== Homo sapiens DNASE1L2, Deoxyribonuclease-1-like 2 ==

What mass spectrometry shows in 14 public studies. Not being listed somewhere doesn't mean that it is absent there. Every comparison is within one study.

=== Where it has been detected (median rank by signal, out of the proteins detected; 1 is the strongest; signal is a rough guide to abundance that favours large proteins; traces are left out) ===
- stratum corneum [no. 460 of 3500 (1 study)]
- skin epidermis [no. 160 of 240 (1 study)]
- hair shaft [no. 270 of 440 (2 studies, 260 to 270)]
- sweat [no. 540 of 920 (2 studies, 530 to 540)]
- semen [no. 1200 of 1800 (1 study)]
- transplanted colon organoids [no. 2600 of 6700 (1 study)]
- MCF7 cells [no. 4100 of 7200 (3 studies, 3900 to 4300)]
- organotypic epidermis [no. 4600 of 6700 (1 study)]

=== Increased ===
- human SH-SY5Y neuroblastoma cells; differentiation for 10 days vs undifferentiated, wild type: 2.7-fold (n=3)
- skin tape strips from adults with moderate-to-severe atopic dermatitis, abrocitinib arm; abrocitinib 4 weeks vs before treatment, lesional skin: 1.9-fold (n=11)

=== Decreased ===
- human MCF7 breast cancer cells; long-term estrogen-deprived (LTED) vs parental, both serum-starved and unstimulated: quantified only in parental 0 min (n=3)
- human MCF7 breast cancer cells; tamoxifen-resistant (TAMR) vs parental, both serum-starved and unstimulated: quantified only in parental 0 min (n=3)
- human MCF7 breast cancer cells; long-term estrogen-deprived (LTED) cells in their own estrogen-free medium vs parental cells in normal medium: quantified only in parental (n=3)
- human MCF7 breast cancer cells; tamoxifen-resistant (TAMR) cells with 4-hydroxytamoxifen vs parental cells in normal medium: quantified only in parental (n=3)
- human MCF7 breast cancer cells; long-term estrogen deprivation vs parental regular medium: 11-fold (n=3)